**ELANE, Elastase, neutrophil expressed in Sus scrofa [XP_003123034.2]**

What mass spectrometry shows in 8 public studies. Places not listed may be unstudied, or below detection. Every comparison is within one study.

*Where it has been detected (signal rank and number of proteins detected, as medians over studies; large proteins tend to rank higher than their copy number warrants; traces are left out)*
airway leukocytes	#190 of 2400 (1 study)
feces (microbial community with Sus scrofa domesticus)	#92 of 160 (1 study)
lung	#1300 of 4600 (1 study)
lung upper lobe	#1100 of 2900 (1 study)
heart	#1100 of 2400 (1 study)
lung lower lobe	#1400 of 3200 (1 study)
peripheral blood mononuclear cells	#1400 of 2800 (1 study)
lung	#1600 of 2400 (1 study)
liver	#3800 of 5600 (1 study)

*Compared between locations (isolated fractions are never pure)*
jejunum vs proximal colon, in gastrointestinal mucus of adult pig: 1.4× lower (n=3)